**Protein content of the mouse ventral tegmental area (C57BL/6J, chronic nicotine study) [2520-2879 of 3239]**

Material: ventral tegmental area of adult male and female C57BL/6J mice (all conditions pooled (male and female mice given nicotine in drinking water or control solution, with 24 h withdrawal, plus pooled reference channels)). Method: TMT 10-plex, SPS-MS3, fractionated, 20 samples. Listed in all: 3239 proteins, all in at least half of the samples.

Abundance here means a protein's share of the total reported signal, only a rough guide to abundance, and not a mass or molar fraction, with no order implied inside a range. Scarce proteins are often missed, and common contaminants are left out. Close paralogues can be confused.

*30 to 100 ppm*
• Acin1 Apoptotic chromatin condensation inducer in the nucleus [Q9JIX8]
• Agpat1 1-acyl-sn-glycerol-3-phosphate acyltransferase alpha [O35083]
• Apoa4 Apolipoprotein A-IV [P06728]
• Arl6 ADP-ribosylation factor-like protein 6 [O88848]
• Arpc5 Actin-related protein 2/3 complex subunit 5 [Q9CPW4]
• Aspscr1 Tether containing UBX domain for GLUT4 [Q8VBT9]
• Atp6v1g1 V-type proton ATPase subunit G 1 [Q9CR51]
• C2cd2l Phospholipid transfer protein C2CD2L [Q80X80]
• Cd38 ADP-ribosyl cyclase/cyclic ADP-ribose hydrolase 1 [P56528]
• Chkb Choline/ethanolamine kinase [O55229]
• Coq6 Ubiquinone biosynthesis monooxygenase COQ6, mitochondrial [Q8R1S0]
• Cpsf6 Cleavage and polyadenylation specificity factor subunit 6 [Q6NVF9]
• Crocc Rootletin [Q8CJ40]
• Cryzl1 Quinone oxidoreductase-like protein 1 [Q921W4]
• Dcaf7 DDB1- and CUL4-associated factor 7 [P61963]
• Ddhd1 Phospholipase DDHD1 [Q80YA3]
• Ddhd2 Triacylglycerol hydrolase DDHD2 [Q80Y98]
• Dhcr7 7-dehydrocholesterol reductase [O88455]
• Eif6 Eukaryotic translation initiation factor 6 [O55135]
• Exoc6b Exocyst complex component 6B [A6H5Z3]
• Fbll1 RNA 2'-O-methyltransferase FBLL1 [Q80WS3]
• Fbxo41 F-box only protein 41 [Q6NS60]
• Fto Alpha-ketoglutarate-dependent dioxygenase FTO [Q8BGW1]
• Gria4 Glutamate receptor 4 [Q9Z2W8]
• Hsd11b1 11-beta-hydroxysteroid dehydrogenase 1 [P50172]
• Ica1 Islet cell autoantigen 1 [P97411]
• Kif3a Kinesin-like protein KIF3A [P28741]
• Limch1 LIM and calponin homology domains-containing protein 1 [Q3UH68]
• Magi1 Membrane-associated guanylate kinase, WW and PDZ domain-containing protein 1 [Q6RHR9]
• Nacad NAC-alpha domain-containing protein 1 [Q5SWP3]
• Nmt2 Glycylpeptide N-tetradecanoyltransferase 2 [O70311]
• Osbpl6 Oxysterol-binding protein-related protein 6 [Q8BXR9]
• Oxsm 3-oxoacyl-[acyl-carrier-protein] synthase, mitochondrial [Q9D404]
• Phaf1 Phagosome assembly factor 1 [Q922R1]
• Plcd1 1-phosphatidylinositol 4,5-bisphosphate phosphodiesterase delta-1 [Q8R3B1]
• Plekhh2 Pleckstrin homology domain-containing family H member 2 [Q8C115]
• Pmm2 Phosphomannomutase 2 [Q9Z2M7]
• Pnpo Pyridoxine-5'-phosphate oxidase [Q91XF0]
• Ppp6r3 Serine/threonine-protein phosphatase 6 regulatory subunit 3 [Q922D4]
• Ptpn5 Tyrosine-protein phosphatase non-receptor type 5 [P54830]
• Ptrh2 Peptidyl-tRNA hydrolase 2, mitochondrial [Q8R2Y8]
• Rab24 Ras-related protein Rab-24 [P35290]
• Rap2c Ras-related protein Rap-2c [Q8BU31]
• Sash1 SAM and SH3 domain-containing protein 1 [P59808]
• Sh2b1 SH2B adapter protein 1 [Q91ZM2]
• Skic8 Superkiller complex protein 8 [Q9ERF3]
• Slc30a1 Proton-coupled zinc antiporter SLC30A1 [Q60738]
• Snrpa1 U2 small nuclear ribonucleoprotein A' [P57784]
• Spryd4 SPRY domain-containing protein 4 [Q91WK1]
• Srrt Serrate RNA effector molecule homolog [Q99MR6]
• Tbrg4 FAST kinase domain-containing protein 4 [Q91YM4]
• Tmem163 Transmembrane protein 163 [Q8C996]
• Tusc2 Tumor suppressor candidate 2 [Q9WVF8]
• Txn2 Thioredoxin, mitochondrial [P97493]
• Wdr77 Methylosome protein WDR77 [Q99J09]

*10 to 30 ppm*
• Abcf1 ATP-binding cassette sub-family F member 1 [Q6P542]
• Abcf2 ATP-binding cassette sub-family F member 2 [Q99LE6]
• Abhd3 Phospholipase ABHD3 [Q91ZH7]
• Abhd4 (Lyso)-N-acylphosphatidylethanolamine lipase [Q8VD66]
• Abraxas2 BRISC complex subunit Abraxas 2 [Q3TCJ1]
• Acbd3 Golgi resident protein GCP60 [Q8BMP6]
• Acbd6 Acyl-CoA-binding domain-containing protein 6 [Q9D061]
• Acox1 Peroxisomal acyl-coenzyme A oxidase 1 [Q9R0H0]
• Actr3b Actin-related protein 3B [Q641P0]
• Adgrl1 Adhesion G protein-coupled receptor L1 [Q80TR1]
• Ajm1 Apical junction component 1 homolog [A2AJA9]
• Amt Aminomethyltransferase, mitochondrial [Q8CFA2]
• Ankrd34b Ankyrin repeat domain-containing protein 34B [Q3UUF8]
• Arhgap32 Rho GTPase-activating protein 32 [Q811P8]
• Arhgef2 Rho guanine nucleotide exchange factor 2 [Q60875]
• Arhgef9 Rho guanine nucleotide exchange factor 9 [Q3UTH8]
• Armc8 Armadillo repeat-containing protein 8 [Q9DBR3]
• Asph Aspartyl/asparaginyl beta-hydroxylase [Q8BSY0]
• Atp9a Probable phospholipid-transporting ATPase IIA [O70228]
• Babam1 BRISC and BRCA1-A complex member 1 [Q3UI43]
• Bag4 BAG family molecular chaperone regulator 4 [Q8CI61]
• Bcl2l1 Bcl-2-like protein 1 [Q64373]
• Bclaf1 Bcl-2-associated transcription factor 1 [Q8K019]
• Bid BH3-interacting domain death agonist [P70444]
• Bles03 UPF0696 protein C11orf68 homolog [Q8VD62]
• Bpgm Bisphosphoglycerate mutase [P15327]
• Btf3 Transcription factor BTF3 [Q64152]
• Bub3 Mitotic checkpoint protein BUB3 [Q9WVA3]
• C2cd5 C2 domain-containing protein 5 [Q7TPS5]
• Ca1 Carbonic anhydrase 1 [P13634]
• Calcoco1 Calcium-binding and coiled-coil domain-containing protein 1 [Q8CGU1]
• Carmil2 Capping protein, Arp2/3 and myosin-I linker protein 2 [Q3V3V9]
• Castor2 Cytosolic arginine sensor for mTORC1 subunit 2 [Q8CAB8]
• Cc2d1a Coiled-coil and C2 domain-containing protein 1A [Q8K1A6]
• Ccar1 Cell division cycle and apoptosis regulator protein 1 [Q8CH18]
• Ccdc127 Coiled-coil domain-containing protein 127 [Q3TC33]
• Ccdc47 PAT complex subunit CCDC47 [Q9D024]
• Ccdc50 Coiled-coil domain-containing protein 50 [Q810U5]
• Ccdc93 Coiled-coil domain-containing protein 93 [Q7TQK5]
• Ccs Copper chaperone for superoxide dismutase [Q9WU84]
• Cdipt CDP-diacylglycerol--inositol 3-phosphatidyltransferase [Q8VDP6]
• Ces1c/Ces1d/Ces1 Carboxylesterase 1C [P23953]
• Chchd4 Mitochondrial intermembrane space import and assembly protein 40 [Q8VEA4]
• Chmp6 Charged multivesicular body protein 6 [P0C0A3]
• Chrna4 Neuronal acetylcholine receptor subunit alpha-4 [O70174]
• Cisd2 CDGSH iron-sulfur domain-containing protein 2 [Q9CQB5]
• Clstn3 Calsyntenin-3 [Q99JH7]
• Cnpy2 Protein canopy homolog 2 [Q9QXT0]
• Cntrl Centriolin [A2AL36]
• Coa7 Cytochrome c oxidase assembly factor 7 [Q921H9]
• Coasy Bifunctional coenzyme A synthase [Q9DBL7]
• Comt Catechol O-methyltransferase [O88587]
• Cope Coatomer subunit epsilon [O89079]
• Cox17 Cytochrome c oxidase copper chaperone [P56394]
• Cox7a2l Cytochrome c oxidase subunit 7A2-like, mitochondrial [Q61387]
• Crbn Protein cereblon [Q8C7D2]
• Csk Tyrosine-protein kinase CSK [P41241]
• Csnk1a1 Casein kinase I isoform alpha [Q8BK63]
• Cstf2/Cstf2t Cleavage stimulation factor subunit 2 [Q8BIQ5]
• Ctnnd1 Catenin delta-1 [P30999]
• Ctps2 CTP synthase 2 [P70303]
• Cttnbp2 Cortactin-binding protein 2 [B9EJA2]
• Cyp51a1 Lanosterol 14-alpha demethylase [Q8K0C4]
• Cyria CYFIP-related Rac1 interactor A [Q8BHZ0]
• Daam1 Disheveled-associated activator of morphogenesis 1 [Q8BPM0]
• Dag1 Dystroglycan 1 [Q62165]
• Dazap1 DAZ-associated protein 1 [Q9JII5]
• Dcakd Dephospho-CoA kinase domain-containing protein [Q8BHC4]
• Dek Protein DEK [Q7TNV0]
• Dennd5b/Dennd5a DENN domain-containing protein 5B [A2RSQ0]
• Dhdh Trans-1,2-dihydrobenzene-1,2-diol dehydrogenase [Q9DBB8]
• Dhodh Dihydroorotate dehydrogenase (quinone), mitochondrial [O35435]
• Dhrs7 Dehydrogenase/reductase SDR family member 7 [Q9CXR1]
• Dhx29 ATP-dependent RNA helicase DHX29 [Q6PGC1]
• Dlk1 Protein delta homolog 1 [Q09163]
• Dock10 Dedicator of cytokinesis protein 10 [Q8BZN6]
• Dynlt3 Dynein light chain Tctex-type 3 [P56387]
• Ecsit Evolutionarily conserved signaling intermediate in Toll pathway, mitochondrial [Q9QZH6]
• Edf1 Endothelial differentiation-related factor 1 [Q9JMG1]
• Eif2b1 Translation initiation factor eIF2B subunit alpha [Q99LC8]
• Eif2b2 Translation initiation factor eIF2B subunit beta [Q99LD9]
• Eif3m Eukaryotic translation initiation factor 3 subunit M [Q99JX4]
• Elp2 Elongator complex protein 2 [Q91WG4]
• Emc2 ER membrane protein complex subunit 2 [Q9CRD2]
• Epha4 Ephrin type-A receptor 4 [Q03137]
• Ero1a ERO1-like protein alpha [Q8R180]
• F3 Tissue factor [P20352]
• Faf1 FAS-associated factor 1 [P54731]
• FAM120A Constitutive coactivator of PPAR-gamma-like protein 1 [Q6A0A9]
• Fam210a Protein FAM210A [Q8BGY7]
• Fam241b Protein FAM241B [Q9D882]
• Fdx2 Ferredoxin-2, mitochondrial [Q9CPW2]
• Fez1 Fasciculation and elongation protein zeta-1 [Q8K0X8]
• Fgb Fibrinogen beta chain [Q8K0E8]
• Flnb Filamin-B [Q80X90]
• Fmnl1 Formin-like protein 1 [Q9JL26]
• Fnta Protein farnesyltransferase/geranylgeranyltransferase type-1 subunit alpha [Q61239]
• Fundc1 FUN14 domain-containing protein 1 [Q9DB70]
• Fxr1 RNA-binding protein FXR1 [Q61584]
• Fyco1 FYVE and coiled-coil domain-containing protein 1 [Q8VDC1]
• Gale UDP-glucose 4-epimerase [Q8R059]
• Galk1 Galactokinase [Q9R0N0]
• Gamt Guanidinoacetate N-methyltransferase [O35969]
• Gnb4 Guanine nucleotide-binding protein subunit beta-4 [P29387]
• Gng8 Guanine nucleotide-binding protein G(I)/G(S)/G(O) subunit gamma-8 [P63078]
• Gns N-acetylglucosamine-6-sulfatase [Q8BFR4]
• Golga3 Golgin subfamily A member 3 [P55937]
• Gpc1 Glypican-1 [Q9QZF2]
• Gpcpd1 Glycerophosphocholine phosphodiesterase GPCPD1 [Q8C0L9]
• Gpr37 Prosaposin receptor GPR37 [Q9QY42]
• Grin1 Glutamate receptor ionotropic, NMDA 1 [P35438]
• Grm1 Metabotropic glutamate receptor 1 [P97772]
• Grm2 Metabotropic glutamate receptor 2 [Q14BI2]
• Gsdme Gasdermin-E [Q9Z2D3]
• Gspt2 Eukaryotic peptide chain release factor GTP-binding subunit ERF3B [Q149F3]
• Gstt1 Glutathione S-transferase theta-1 [Q64471]
• Gys1/Gys2 Glycogen [starch] synthase, muscle [Q9Z1E4]
• H1-2 Histone H1.2 [P15864]
• Hbs1l HBS1-like protein [Q69ZS7]
• Hebp1 Heme-binding protein 1 [Q9R257]
• Hnrnph2 Heterogeneous nuclear ribonucleoprotein H2 [P70333]
• Hscb Iron-sulfur cluster co-chaperone protein HscB [Q8K3A0]
• Hspbp1 Hsp70-binding protein 1 [Q99P31]
• Hspg2 Basement membrane-specific heparan sulfate proteoglycan core protein [Q05793]
• Htra2 Serine protease HTRA2, mitochondrial [Q9JIY5]
• Hypk Huntingtin-interacting protein K [Q9CR41]
• Idi1 Isopentenyl-diphosphate Delta-isomerase 1 [P58044]
• Iglon5 IgLON family member 5 [Q8HW98]
• Igsf21 Immunoglobulin superfamily member 21 [Q7TNR6]
• Il1rap Interleukin-1 receptor accessory protein [Q61730]
• Inpp5f Phosphatidylinositide phosphatase SAC2 [Q8CDA1]
• Itm2b Integral membrane protein 2B [O89051]
• Jakmip3 Janus kinase and microtubule-interacting protein 3 [Q5DTN8]
• Josd2 Josephin-2 [Q9CR30]
• Jup Junction plakoglobin [Q02257]
• Kcmf1 E3 ubiquitin-protein ligase KCMF1 [Q80UY2]
• Kctd8 BTB/POZ domain-containing protein KCTD8 [Q50H33]
• Kifbp KIF-binding protein [Q6ZPU9]
• Lbr Delta(14)-sterol reductase LBR [Q3U9G9]
• Limk1 LIM domain kinase 1 [P53668]
• Lysmd2 LysM and putative peptidoglycan-binding domain-containing protein 2 [Q9D7V2]
• Lzic Protein LZIC [Q8K3C3]
• Macrod2 ADP-ribose glycohydrolase MACROD2 [Q3UYG8]
• Maged1 Melanoma-associated antigen D1 [Q9QYH6]
• Maip1 m-AAA protease-interacting protein 1, mitochondrial [Q8BHE8]
• Mal2 Protein MAL2 [Q8BI08]
• Map4k2 Mitogen-activated protein kinase kinase kinase kinase 2 [Q61161]
• Mark3 MAP/microtubule affinity-regulating kinase 3 [Q03141]
• Metap1 Methionine aminopeptidase 1 [Q8BP48]
• Mfn1 Mitofusin-1 [Q811U4]
• Mindy1 Ubiquitin carboxyl-terminal hydrolase MINDY-1 [Q76LS9]
• Mindy2 Ubiquitin carboxyl-terminal hydrolase MINDY-2 [Q6PDI6]
• Mink1 Misshapen-like kinase 1 [Q9JM52]
• Mmab Corrinoid adenosyltransferase MMAB [Q9D273]
• Mocs3 Adenylyltransferase and sulfurtransferase MOCS3 [A2BDX3]
• Mogs Mannosyl-oligosaccharide glucosidase [Q80UM7]
• Mpp3 MAGUK p55 subfamily member 3 [O88910]
• Mrpl46 Large ribosomal subunit protein mL46 [Q9EQI8]
• Mrps17 Small ribosomal subunit protein uS17m [Q9CQE3]
• Mrps7 Small ribosomal subunit protein uS7m [Q80X85]
• Msrb2 Methionine-R-sulfoxide reductase B2, mitochondrial [Q78J03]
• Mt-Cyb Cytochrome b [P00158]
• Mta2 Metastasis-associated protein MTA2 [Q9R190]
• Mtres1 Mitochondrial transcription rescue factor 1 [Q9CQF4]
• Muc4 Mucin-4 [Q8JZM8]
• Mvp Major vault protein [Q9EQK5]
• Mylk Myosin light chain kinase, smooth muscle [Q6PDN3]
• Myo1f Unconventional myosin-If [P70248]
• Naa50 N-alpha-acetyltransferase 50 [Q6PGB6]
• Napepld N-acyl-phosphatidylethanolamine-hydrolyzing phospholipase D [Q8BH82]
• Ncoa7 Nuclear receptor coactivator 7 [Q6DFV7]
• Ndufaf3 NADH dehydrogenase [ubiquinone] 1 alpha subcomplex assembly factor 3 [Q9JKL4]
• Nectin1 Nectin-1 [Q9JKF6]
• Nedd4l E3 ubiquitin-protein ligase NEDD4-like [Q8CFI0]
• Npat Protein NPAT [Q8BMA5]
• Nrdc Nardilysin [Q8BHG1]
• Nt5c3b 7-methylguanosine phosphate-specific 5'-nucleotidase [Q3UFY7]
• Nt5m 5'(3')-deoxyribonucleotidase, mitochondrial [Q8VCE6]
• Nudt5 ADP-sugar pyrophosphatase [Q9JKX6]
• Nup93 Nuclear pore complex protein Nup93 [Q8BJ71]
• Ociad2 OCIA domain-containing protein 2 [Q9D8W7]
• Osbpl2 Oxysterol-binding protein-related protein 2 [Q8BX94]
• Osbpl8 Oxysterol-binding protein-related protein 8 [B9EJ86]
• Oscp1 Protein OSCP1 [Q8BHW2]
• Otud6b Deubiquitinase OTUD6B [Q8K2H2]
• Pacsin3 Protein kinase C and casein kinase II substrate protein 3 [Q99JB8]
• Pals1 Protein PALS1 [Q9JLB2]
• Paox Peroxisomal N(1)-acetyl-spermine/spermidine oxidase [Q8C0L6]
• Pdyn Proenkephalin-B [O35417]
• Pef1 Peflin [Q8BFY6]
• Pgam5 Serine/threonine-protein phosphatase PGAM5, mitochondrial [Q8BX10]
• Phlda3 Pleckstrin homology-like domain family A member 3 [Q9WV95]
• Pik3ca Phosphatidylinositol 4,5-bisphosphate 3-kinase catalytic subunit alpha isoform [P42337]
• Pkp4 Plakophilin-4 [Q68FH0]
• Plbd2 Putative phospholipase B-like 2 [Q3TCN2]
• Plekhb1 Pleckstrin homology domain-containing family B member 1 [Q9QYE9]
• Pmpca Mitochondrial-processing peptidase subunit alpha [Q9DC61]
• Pnn Pinin [O35691]
• Pon2 Serum paraoxonase/arylesterase 2 [Q62086]
• Ppl Periplakin [Q9R269]
• Ppp1cc Serine/threonine-protein phosphatase PP1-gamma catalytic subunit [P63087]
• Ppp1r12c Protein phosphatase 1 regulatory subunit 12C [Q3UMT1]
• Ppp2r5a Serine/threonine-protein phosphatase 2A 56 kDa regulatory subunit alpha isoform [Q6PD03]
• Prex1 Phosphatidylinositol 3,4,5-trisphosphate-dependent Rac exchanger 1 protein [Q69ZK0]
• Prom1 Prominin-1 [O54990]
• Prps2 Ribose-phosphate pyrophosphokinase 2 [Q9CS42]
• Psd2 PH and SEC7 domain-containing protein 2 [Q6P1I6]
• Psme2 Proteasome activator complex subunit 2 [P97372]
• Psmg1 Proteasome assembly chaperone 1 [Q9JK23]
• Psph Phosphoserine phosphatase [Q99LS3]
• Ptprs Receptor-type tyrosine-protein phosphatase S [B0V2N1]
• Ptrhd1 Putative peptidyl-tRNA hydrolase PTRHD1 [D3Z4S3]
• Purg Purine-rich element-binding protein gamma [Q8R4E6]
• Q9D9H8 Mitochondrial protein C2orf69 homolog
• Rab4a Ras-related protein Rab-4A [P56371]
• Rae1 mRNA export factor [Q8C570]
• Ralgapa1 Ral GTPase-activating protein subunit alpha-1 [Q6GYP7]
• Ranbp6 Ran-binding protein 6 [Q8BIV3]
• Rbbp9 Serine hydrolase RBBP9 [O88851]
• Rcc1 Regulator of chromosome condensation [Q8VE37]
• Rcc2 Protein RCC2 [Q8BK67]
• Rcn1 Reticulocalbin-1 [Q05186]
• Rdh11 Retinol dehydrogenase 11 [Q9QYF1]
• Rell2 RELT-like protein 2 [Q8BRJ3]
• Rgs10 Regulator of G-protein signaling 10 [Q9CQE5]
• Ric8a Chaperone Ric-8A [Q3TIR3]
• Rims3 Regulating synaptic membrane exocytosis protein 3 [Q80U57]
• Rnf114 E3 ubiquitin-protein ligase RNF114 [Q9ET26]
• Romo1 Reactive oxygen species modulator 1 [P60603]
• Rp2 Protein XRP2 [Q9EPK2]
• Rpl38 Large ribosomal subunit protein eL38 [Q9JJI8]
• Rps6ka2 Ribosomal protein S6 kinase alpha-2 [Q9WUT3]
• Rwdd1 RWD domain-containing protein 1 [Q9CQK7]
• S100a6 Protein S100-A6 [P14069]
• Sart3 Spliceosome associated factor 3, U4/U6 recycling protein [Q9JLI8]
• Scai Protein SCAI [Q8C8N2]
• Scn1b Sodium channel regulatory subunit beta-1 [P97952]
• Scn8a Sodium channel protein type 8 subunit alpha [Q9WTU3]
• Sec61a1 Protein transport protein Sec61 subunit alpha isoform 1 [P61620]
• Selenoo Protein adenylyltransferase SelO, mitochondrial [Q9DBC0]
• Sf1 Splicing factor 1 [Q64213]
• Sf3a3 Splicing factor 3A subunit 3 [Q9D554]
• Shtn1 Shootin-1 [Q8K2Q9]
• Slc23a2 Solute carrier family 23 member 2 [Q9EPR4]
• Slc4a1 Band 3 anion transport protein [P04919]
• Slc6a3 Sodium-dependent dopamine transporter [Q61327]
• Slc7a14 Solute carrier family 7 member 14 [Q8BXR1]
• Slirp SRA stem-loop-interacting RNA-binding protein, mitochondrial [Q9D8T7]
• Smap Small acidic protein [Q9R0P4]
• Smarcc2 SWI/SNF complex subunit SMARCC2 [Q6PDG5]
• Snta1 Alpha-1-syntrophin [Q61234]
• Snx32 Sorting nexin-32 [Q80ZJ7]
• Spg7 Mitochondrial inner membrane m-AAA protease component paraplegin [Q3ULF4]
• Spock2 Testican-2 [Q9ER58]
• Sqor Sulfide:quinone oxidoreductase, mitochondrial [Q9R112]
• Srgap1 SLIT-ROBO Rho GTPase-activating protein 1 [Q91Z69]
• Srsf2 Serine/arginine-rich splicing factor 2 [Q62093]
• Srsf3 Serine/arginine-rich splicing factor 3 [P84104]
• Ssr4 Translocon-associated protein subunit delta [Q62186]
• Stk26 Serine/threonine-protein kinase 26 [Q99JT2]
• Strbp Spermatid perinuclear RNA-binding protein [Q91WM1]
• Strn4 Striatin-4 [P58404]
• Stt3b Dolichyl-diphosphooligosaccharide--protein glycosyltransferase subunit STT3B [Q3TDQ1]
• Supt16h FACT complex subunit SPT16 [Q920B9]
• Taok3/Taok1 Serine/threonine-protein kinase TAO3 [Q8BYC6]
• Tbc1d17 TBC1 domain family member 17 [Q8BYH7]
• Tdrd6 Tudor domain-containing protein 6 [P61407]
• Tdrkh Tudor and KH domain-containing protein [Q80VL1]
• Thsd7a Thrombospondin type-1 domain-containing protein 7A [Q69ZU6]
• Tkfc Triokinase/FMN cyclase [Q8VC30]
• Tmcc2/Tmcc1 Transmembrane and coiled-coil domains protein 2 [Q80W04]
• Tmed2 Transmembrane emp24 domain-containing protein 2 [Q9R0Q3]
• Tmx1 Thioredoxin-related transmembrane protein 1 [Q8VBT0]
• Tns3/Tns2 Tensin-3 [Q5SSZ5]
• Trappc1 Trafficking protein particle complex subunit 1 [Q5NCF2]
• Trappc2l Trafficking protein particle complex subunit 2-like protein [Q9JME7]
• Trp53i11 Tumor protein p53-inducible protein 11 [Q4QQM4]
• Trpm1 Transient receptor potential cation channel subfamily M member 1 [Q2TV84]
• Tsc1 Hamartin [Q9EP53]
• Tsc2 Tuberin [Q61037]
• Tubgcp3 Gamma-tubulin complex component 3 [P58854]
• Ube2q1 Ubiquitin-conjugating enzyme E2 Q1 [Q7TSS2]
• Ube2z Ubiquitin-conjugating enzyme E2 Z [Q3UE37]
• Uckl1 Uridine-cytidine kinase-like 1 [Q91YL3]
• Ufsp2 Ufm1-specific protease 2 [Q99K23]
• Uqcc2 Ubiquinol-cytochrome c reductase complex assembly factor 2 [Q9CQY6]
• Urod Uroporphyrinogen decarboxylase [P70697]
• Usp24 Ubiquitin carboxyl-terminal hydrolase 24 [B1AY13]
• Usp47 Ubiquitin carboxyl-terminal hydrolase 47 [Q8BY87]
• Vamp7 Vesicle-associated membrane protein 7 [P70280]
• Vps37c Vacuolar protein sorting-associated protein 37C [Q8R105]
• Vti1b Vesicle transport through interaction with t-SNAREs homolog 1B [O88384]
• Washc4 WASH complex subunit 4 [Q3UMB9]
• Wdr41 WD repeat-containing protein 41 [Q3UDP0]
• Wdr44 WD repeat-containing protein 44 [Q6NVE8]
• Wfs1 Wolframin [P56695]
• Ybx1 Y-box-binding protein 1 [P62960]
• Zan Zonadhesin [O88799]
• Zc3h15 Zinc finger CCCH domain-containing protein 15 [Q3TIV5]
• Zmpste24 CAAX prenyl protease 1 homolog [Q80W54]
• Znf428 Zinc finger protein 428 [Q8C1M2]
• Znf512 Zinc finger protein 512 [Q69Z99]
• Zranb2 Zinc finger Ran-binding domain-containing protein 2 [Q9R020]
• Zyx Zyxin [Q62523]
• Zzef1 Zinc finger ZZ-type and EF-hand domain-containing protein 1 [Q5SSH7]